**Resistin-like beta (Retnlb) in Mus musculus**

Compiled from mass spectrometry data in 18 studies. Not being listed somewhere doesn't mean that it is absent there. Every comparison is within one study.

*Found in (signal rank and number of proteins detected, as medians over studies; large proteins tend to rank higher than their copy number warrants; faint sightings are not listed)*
- intestinal epithelial cells	#130 of 7300 (1 study)
- colon (Mus musculus with Citrobacter rodentium)	#140 of 4700 (1 study)
- intestinal crypts	#190 of 4100 (1 study)
- colon secretory progenitor cells	#410 of 1100 (1 study)
- colon	#800 of 3700 (6 studies, 100 to 2000)
- colonic mucus	#790 of 1500 (1 study)
- cecum	#1400 of 4200 (1 study)
- Paneth cells	#1500 of 4600 (1 study)
- intestine	#2000 of 8000 (1 study)
- Paneth cells (Mus musculus with Salmonella enterica)	#1500 of 4600 (1 study)
- colon epithelial cells	#1900 of 5400 (2 studies, 770 to 3000)

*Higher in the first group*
- Hpb infection (day 14) vs naive, in control mice [duodenum of adult MCPT5WT x ST2f/f littermate control mice]: quantified only in Control infected (n=4)

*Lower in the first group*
- germ-free vs conventional microbiota [cecum of adult female C57BL/6J mice]: 4.3× (n=7)
- DSS colitis day 10 vs healthy [decellularized extracellular matrix of colon from mice]: 22× (n=5)

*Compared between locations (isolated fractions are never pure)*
- secretory progenitors and deep crypt secretory cells vs stem cells [Mus musculus]: quantified only in SecPDG (n=3)